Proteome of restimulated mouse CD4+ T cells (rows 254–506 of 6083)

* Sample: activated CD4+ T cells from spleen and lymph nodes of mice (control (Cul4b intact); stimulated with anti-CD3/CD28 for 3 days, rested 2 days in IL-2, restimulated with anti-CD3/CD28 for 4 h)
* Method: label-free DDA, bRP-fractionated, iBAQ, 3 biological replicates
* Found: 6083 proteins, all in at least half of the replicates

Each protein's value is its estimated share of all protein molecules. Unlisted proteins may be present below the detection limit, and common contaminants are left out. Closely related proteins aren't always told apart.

254. Gmfg (Glia maturation factor gamma) [0.086%]
255. Atp5po (ATP synthase peripheral stalk subunit OSCP, mitochondrial) [0.086%]
256. Rpl13a (Large ribosomal subunit protein uL13) [0.086%]
257. Rps23 (Small ribosomal subunit protein uS12) [0.085%]
258. Cct7 (T-complex protein 1 subunit eta) [0.085%]
259. Mbnl1 (Muscleblind-like protein 1) [0.084%]
260. Atp5pf (ATP synthase peripheral stalk subunit F6, mitochondrial) [0.084%]
261. Pdia6 (Protein disulfide-isomerase A6) [0.084%]
262. Dpy30 (Protein dpy-30 homolog) [0.083%]
263. Ass1 (Argininosuccinate synthase) [0.083%]
264. Stip1 (Stress-induced-phosphoprotein 1) [0.083%]
265. Ahcy (Adenosylhomocysteinase) [0.083%]
266. Pfkp (ATP-dependent 6-phosphofructokinase, platelet type) [0.083%]
267. Snrpd3 (Small nuclear ribonucleoprotein Sm D3) [0.083%]
268. Fam107b (Protein FAM107B) [0.082%]
269. Septin1 (Septin-1) [0.082%]
270. Pabpc1 (Polyadenylate-binding protein 1) [0.082%]
271. Galk1 (Galactokinase) [0.08%]
272. Cct8 (T-complex protein 1 subunit theta) [0.08%]
273. Rps6 (Small ribosomal subunit protein eS6) [0.08%]
274. Rpl36a (Large ribosomal subunit protein eL42) [0.08%]
275. Rps24 (Small ribosomal subunit protein eS24) [0.08%]
276. Actn4 (Alpha-actinin-4) [0.079%]
277. Eif2s3x (Eukaryotic translation initiation factor 2 subunit 3, X-linked) [0.079%]
278. Cacybp (Calcyclin-binding protein) [0.079%]
279. Psma2 (Proteasome subunit alpha type-2) [0.079%]
280. Gnb1 (Guanine nucleotide-binding protein G(I)/G(S)/G(T) subunit beta-1) [0.079%]
281. Atic (Bifunctional purine biosynthesis protein ATIC) [0.078%]
282. Park7 (Parkinson disease protein 7 homolog) [0.078%]
283. Rpl10a (Large ribosomal subunit protein uL1) [0.077%]
284. Psmb1 (Proteasome subunit beta type-1) [0.077%]
285. Elavl1 (ELAV-like protein 1) [0.077%]
286. Cyb5a (Cytochrome b5) [0.077%]
287. Lsp1 (Lymphocyte-specific protein 1) [0.076%]
288. Nono (Non-POU domain-containing octamer-binding protein) [0.076%]
289. Psmb3 (Proteasome subunit beta type-3) [0.076%]
290. Impdh2 (Inosine-5'-monophosphate dehydrogenase 2) [0.076%]
291. Rpl37a (Large ribosomal subunit protein eL43) [0.076%]
292. Snrpe (Small nuclear ribonucleoprotein E) [0.075%]
293. Hprt1 (Hypoxanthine-guanine phosphoribosyltransferase) [0.075%]
294. Snrpf (Small nuclear ribonucleoprotein F) [0.075%]
295. S100a10 (Protein S100-A10) [0.075%]
296. Cox5a (Cytochrome c oxidase subunit 5A, mitochondrial) [0.075%]
297. Rac2 (Ras-related C3 botulinum toxin substrate 2) [0.074%]
298. Rpl28 (Large ribosomal subunit protein eL28) [0.074%]
299. St13 (Hsc70-interacting protein) [0.074%]
300. Banf1 (Barrier-to-autointegration factor) [0.074%]
301. Snrpb/Snrpn (Small nuclear ribonucleoprotein-associated protein B) [0.074%]
302. Tra2b (Transformer-2 protein homolog beta) [0.074%]
303. Rpl36 (Large ribosomal subunit protein eL36) [0.073%]
304. Phb1 (Prohibitin 1) [0.073%]
305. Prps1 (Ribose-phosphate pyrophosphokinase 1) [0.073%]
306. Ezr (Ezrin) [0.073%]
307. H2-K1 (H-2 class I histocompatibility antigen, K-B alpha chain) [0.072%]
308. Gdi2 (Rab GDP dissociation inhibitor beta) [0.072%]
309. Psma4 (Proteasome subunit alpha type-4) [0.072%]
310. Mtpn (Myotrophin) [0.072%]
311. Ssb (Lupus La protein homolog) [0.071%]
312. Srsf5 (Serine/arginine-rich splicing factor 5) [0.071%]
313. Hcls1 (Hematopoietic lineage cell-specific protein) [0.071%]
314. Prdx5 (Peroxiredoxin-5, mitochondrial) [0.071%]
315. Rpl35a (Large ribosomal subunit protein eL33) [0.071%]
316. Rpl14 (Large ribosomal subunit protein eL14) [0.07%]
317. Psmb4 (Proteasome subunit beta type-4) [0.07%]
318. Eif4h (Eukaryotic translation initiation factor 4H) [0.07%]
319. Pcbp2 (Poly(rC)-binding protein 2) [0.07%]
320. Sri (Sorcin) [0.069%]
321. Fbl (rRNA 2'-O-methyltransferase fibrillarin) [0.069%]
322. Cdc42 (Cell division control protein 42 homolog) [0.069%]
323. Psma6 (Proteasome subunit alpha type-6) [0.069%]
324. Gstp1/Gstp2 (Glutathione S-transferase P 1) [0.069%]
325. Syncrip (Heterogeneous nuclear ribonucleoprotein Q) [0.069%]
326. Rbmxl1 (RNA binding motif protein, X-linked-like-1) [0.069%]
327. Paics (Bifunctional phosphoribosylaminoimidazole carboxylase/phosphoribosylaminoimidazole succinocarboxamide synthetase) [0.068%]
328. Psat1 (Phosphoserine aminotransferase) [0.068%]
329. Ppp1ca (Serine/threonine-protein phosphatase PP1-alpha catalytic subunit) [0.067%]
330. B2m (Beta-2-microglobulin) [0.067%]
331. Cs (Citrate synthase, mitochondrial) [0.067%]
332. Tbca (Tubulin-specific chaperone A) [0.067%]
333. Snrnp70 (U1 small nuclear ribonucleoprotein 70 kDa) [0.067%]
334. Fdps (Farnesyl pyrophosphate synthase) [0.066%]
335. Phb2 (Prohibitin-2) [0.066%]
336. Prdx6 (Peroxiredoxin-6) [0.065%]
337. Rap1b (Ras-related protein Rap-1b) [0.065%]
338. Psmb2 (Proteasome subunit beta type-2) [0.065%]
339. Ppa1 (Inorganic pyrophosphatase) [0.064%]
340. Atp5if1 (ATPase inhibitor, mitochondrial) [0.064%]
341. Rpl27a (Large ribosomal subunit protein uL15) [0.064%]
342. Lta4h (Leukotriene A-4 hydrolase) [0.064%]
343. Snrpa1 (U2 small nuclear ribonucleoprotein A') [0.064%]
344. Dazap1 (DAZ-associated protein 1) [0.063%]
345. Hspa9 (Stress-70 protein, mitochondrial) [0.063%]
346. Dynll1 (Dynein light chain 1, cytoplasmic) [0.063%]
347. Tma7 (Translation machinery-associated protein 7) [0.063%]
348. Sarnp (SAP domain-containing ribonucleoprotein) [0.062%]
349. Limd2 (LIM domain-containing protein 2) [0.062%]
350. Ywhab (14-3-3 protein beta/alpha) [0.061%]
351. Nap1l4 (Nucleosome assembly protein 1-like 4) [0.061%]
352. Snrpc (U1 small nuclear ribonucleoprotein C) [0.06%]
353. U2af2 (Splicing factor U2AF 65 kDa subunit) [0.06%]
354. Prpf19 (Pre-mRNA-processing factor 19) [0.06%]
355. Mcm3 (DNA replication licensing factor MCM3) [0.06%]
356. Raly (RNA-binding protein Raly) [0.059%]
357. Rpl24 (Large ribosomal subunit protein eL24) [0.059%]
358. Dek (Protein DEK) [0.059%]
359. Alyref/Alyref2 (THO complex subunit 4) [0.059%]
360. Nop10 (H/ACA ribonucleoprotein complex subunit 3) [0.059%]
361. Gnai2/Gnai1 (Guanine nucleotide-binding protein G(i) subunit alpha-2) [0.058%]
362. Cstb (Cystatin-B) [0.057%]
363. S100a6 (Protein S100-A6) [0.056%]
364. Nherf1 (Na(+)/H(+) exchange regulatory cofactor NHE-RF1) [0.056%]
365. Fus (RNA-binding protein FUS) [0.056%]
366. U2af1 (Splicing factor U2AF 35 kDa subunit) [0.056%]
367. Psmb10 (Proteasome subunit beta type-10) [0.055%]
368. Rpl29 (Large ribosomal subunit protein eL29) [0.055%]
369. H3-3a/H3-5 (Histone H3.3) [0.055%]
370. Ddt (D-dopachrome decarboxylase) [0.055%]
371. Septin7 (Septin-7) [0.055%]
372. Sf3b5 (Splicing factor 3B subunit 5) [0.055%]
373. Ppp2r1a (Serine/threonine-protein phosphatase 2A 65 kDa regulatory subunit A alpha isoform) [0.055%]
374. Rbbp4 (Histone-binding protein RBBP4) [0.055%]
375. Eif3a (Eukaryotic translation initiation factor 3 subunit A) [0.054%]
376. Khdrbs1 (KH domain-containing, RNA-binding, signal transduction-associated protein 1) [0.054%]
377. Pgls (6-phosphogluconolactonase) [0.053%]
378. Twf2 (Twinfilin-2) [0.053%]
379. Akr1b1 (Aldo-keto reductase family 1 member B1) [0.053%]
380. Rcc2 (Protein RCC2) [0.053%]
381. Mapre1 (Microtubule-associated protein RP/EB family member 1) [0.053%]
382. Atp5f1c (ATP synthase F(1) complex subunit gamma, mitochondrial) [0.053%]
383. Pgd (6-phosphogluconate dehydrogenase, decarboxylating) [0.053%]
384. Got1 (Aspartate aminotransferase, cytoplasmic) [0.053%]
385. Kars1 (Lysine--tRNA ligase) [0.053%]
386. Rpl34 (Large ribosomal subunit protein eL34) [0.052%]
387. Pdlim1 (PDZ and LIM domain protein 1) [0.052%]
388. Mcm6 (DNA replication licensing factor MCM6) [0.052%]
389. Dars1 (Aspartate--tRNA ligase, cytoplasmic) [0.051%]
390. Idi1 (Isopentenyl-diphosphate Delta-isomerase 1) [0.051%]
391. Cox5b (Cytochrome c oxidase subunit 5B, mitochondrial) [0.051%]
392. Eif2s1 (Eukaryotic translation initiation factor 2 subunit 1) [0.051%]
393. Clta (Clathrin light chain A) [0.051%]
394. Lypla2 (Acyl-protein thioesterase 2) [0.051%]
395. Hdgf (Hepatoma-derived growth factor) [0.051%]
396. Luc7l2 (Putative RNA-binding protein Luc7-like 2) [0.051%]
397. Cox6c (Cytochrome c oxidase subunit 6C) [0.051%]
398. Aco2 (Aconitate hydratase, mitochondrial) [0.051%]
399. Cbx5 (Chromobox protein homolog 5) [0.05%]
400. G3bp1 (Ras GTPase-activating protein-binding protein 1) [0.05%]
401. Nap1l1 (Nucleosome assembly protein 1-like 1) [0.05%]
402. Esd (S-formylglutathione hydrolase) [0.05%]
403. Cdc37 (Hsp90 co-chaperone Cdc37) [0.05%]
404. Lasp1 (LIM and SH3 domain protein 1) [0.05%]
405. Dbnl (Drebrin-like protein) [0.05%]
406. Lsm3 (U6 snRNA-associated Sm-like protein LSm3) [0.049%]
407. Nop58 (Nucleolar protein 58) [0.049%]
408. Grb2 (Growth factor receptor-bound protein 2) [0.049%]
409. Psma3 (Proteasome subunit alpha type-3) [0.049%]
410. Arf1 (ADP-ribosylation factor 1) [0.049%]
411. Pdia4 (Protein disulfide-isomerase A4) [0.049%]
412. Tln1 (Talin-1) [0.049%]
413. Mcm7 (DNA replication licensing factor MCM7) [0.049%]
414. Mcm5 (DNA replication licensing factor MCM5) [0.049%]
415. Manf (Mesencephalic astrocyte-derived neurotrophic factor) [0.049%]
416. Lsm6 (U6 snRNA-associated Sm-like protein LSm6) [0.049%]
417. Khsrp (Far upstream element-binding protein 2) [0.048%]
418. Ddx3x/D1Pas1 (ATP-dependent RNA helicase DDX3X) [0.048%]
419. Mcm2 (DNA replication licensing factor MCM2) [0.048%]
420. Srsf6 (Serine/arginine-rich splicing factor 6) [0.047%]
421. Septin6 (Septin-6) [0.047%]
422. Trim28 (Transcription intermediary factor 1-beta) [0.047%]
423. Kpnb1 (Importin subunit beta-1) [0.047%]
424. Psmd11 (26S proteasome non-ATPase regulatory subunit 11) [0.047%]
425. H1-4 (Histone H1.4) [0.046%]
426. Eif6 (Eukaryotic translation initiation factor 6) [0.046%]
427. Pak2 (Serine/threonine-protein kinase PAK 2) [0.046%]
428. Nutf2 (Nuclear transport factor 2) [0.046%]
429. Phf5a (PHD finger-like domain-containing protein 5A) [0.046%]
430. H2-D1 (H-2 class I histocompatibility antigen, D-B alpha chain) [0.046%]
431. Eloc (Elongin-C) [0.046%]
432. Ruvbl1 (RuvB-like 1) [0.046%]
433. Nop56 (Nucleolar protein 56) [0.046%]
434. H1-5 (Histone H1.5) [0.046%]
435. Grap2 (GRB2-related adaptor protein 2) [0.046%]
436. Eif1ax (Eukaryotic translation initiation factor 1A, X-chromosomal) [0.046%]
437. Hspa4 (Heat shock 70 kDa protein 4) [0.045%]
438. Bin2 (Bridging integrator 2) [0.045%]
439. Ywhaq (14-3-3 protein theta) [0.045%]
440. Pafah1b2 (Platelet-activating factor acetylhydrolase IB subunit alpha2) [0.045%]
441. Eif3f (Eukaryotic translation initiation factor 3 subunit F) [0.045%]
442. Top2a (DNA topoisomerase 2-alpha) [0.045%]
443. Ywhag (14-3-3 protein gamma) [0.045%]
444. Sf1 (Splicing factor 1) [0.045%]
445. Acat1 (Acetyl-CoA acetyltransferase, mitochondrial) [0.044%]
446. Mcm4 (DNA replication licensing factor MCM4) [0.044%]
447. Snrpa (U1 small nuclear ribonucleoprotein A) [0.044%]
448. Ube2v1 (Ubiquitin-conjugating enzyme E2 variant 1) [0.044%]
449. Ppp2ca (Serine/threonine-protein phosphatase 2A catalytic subunit alpha isoform) [0.044%]
450. Atp5f1e (ATP synthase F(1) complex subunit epsilon, mitochondrial) [0.044%]
451. Mat2a (S-adenosylmethionine synthase isoform type-2) [0.044%]
452. Fkbp4 (Peptidyl-prolyl cis-trans isomerase FKBP4) [0.044%]
453. Uqcrc2 (Cytochrome b-c1 complex subunit 2, mitochondrial) [0.044%]
454. Srsf10 (Serine/arginine-rich splicing factor 10) [0.044%]
455. Glud1 (Glutamate dehydrogenase 1, mitochondrial) [0.044%]
456. Dnajc9 (DnaJ homolog subfamily C member 9) [0.044%]
457. Sumo1 (Small ubiquitin-related modifier 1) [0.044%]
458. Ddx21 (Nucleolar RNA helicase 2) [0.043%]
459. Vasp (Vasodilator-stimulated phosphoprotein) [0.043%]
460. Ptms (Parathymosin) [0.043%]
461. Sae1 (SUMO-activating enzyme subunit 1) [0.043%]
462. Csrp1 (Cysteine and glycine-rich protein 1) [0.043%]
463. Prdx4 (Peroxiredoxin-4) [0.043%]
464. Snd1 (Staphylococcal nuclease domain-containing protein 1) [0.043%]
465. S100a11 (Protein S100-A11) [0.043%]
466. Pycard (Apoptosis-associated speck-like protein containing a CARD) [0.042%]
467. Rpa3 (Replication protein A 14 kDa subunit) [0.042%]
468. Eif4e (Eukaryotic translation initiation factor 4E) [0.042%]
469. Nt5c (5'(3')-deoxyribonucleotidase, cytosolic type) [0.042%]
470. Etfb (Electron transfer flavoprotein subunit beta) [0.042%]
471. Copz1 (Coatomer subunit zeta-1) [0.042%]
472. Psmd7 (26S proteasome non-ATPase regulatory subunit 7) [0.042%]
473. Serf2 (Small EDRK-rich factor 2) [0.042%]
474. Psmc4 (26S proteasome regulatory subunit 6B) [0.041%]
475. Eif3i (Eukaryotic translation initiation factor 3 subunit I) [0.041%]
476. Anxa5 (Annexin A5) [0.041%]
477. Sars1 (Serine--tRNA ligase, cytoplasmic) [0.041%]
478. Vars1 (Valine--tRNA ligase) [0.041%]
479. Fen1 (Flap endonuclease 1) [0.041%]
480. Cnn2 (Calponin-2) [0.04%]
481. Uqcrb (Cytochrome b-c1 complex subunit 7) [0.04%]
482. Ak2 (Adenylate kinase 2, mitochondrial) [0.04%]
483. Lsm8 (U6 snRNA-associated Sm-like protein LSm8) [0.04%]
484. Aimp1 (Aminoacyl tRNA synthase complex-interacting multifunctional protein 1) [0.04%]
485. Fasn (Fatty acid synthase) [0.04%]
486. Ptpn6 (Tyrosine-protein phosphatase non-receptor type 6) [0.039%]
487. Eif2s2 (Eukaryotic translation initiation factor 2 subunit 2) [0.039%]
488. Grhpr (Glyoxylate reductase/hydroxypyruvate reductase) [0.039%]
489. Gbp2 (Guanylate-binding protein 2) [0.039%]
490. Rnh1 (Ribonuclease inhibitor) [0.039%]
491. Eif4a3 (Eukaryotic initiation factor 4A-III) [0.039%]
492. Hmgb3 (High mobility group protein B3) [0.039%]
493. Hdac1 (Histone deacetylase 1) [0.039%]
494. Ruvbl2 (RuvB-like 2) [0.039%]
495. Lsm2 (U6 snRNA-associated Sm-like protein LSm2) [0.039%]
496. Uqcrq (Cytochrome b-c1 complex subunit 8) [0.039%]
497. Psmb8 (Proteasome subunit beta type-8) [0.039%]
498. Elob (Elongin-B) [0.038%]
499. Timm13 (Mitochondrial import inner membrane translocase subunit Tim13) [0.038%]
500. Etfa (Electron transfer flavoprotein subunit alpha, mitochondrial) [0.038%]
501. Mrpl12 (Large ribosomal subunit protein bL12m) [0.038%]
502. Celf2 (CUGBP Elav-like family member 2) [0.038%]
503. Psmc6 (26S proteasome regulatory subunit 10B) [0.038%]
504. Bub3 (Mitotic checkpoint protein BUB3) [0.038%]
505. Mtco2 (Cytochrome c oxidase subunit 2) [0.038%]
506. Glo1 (Lactoylglutathione lyase) [0.038%]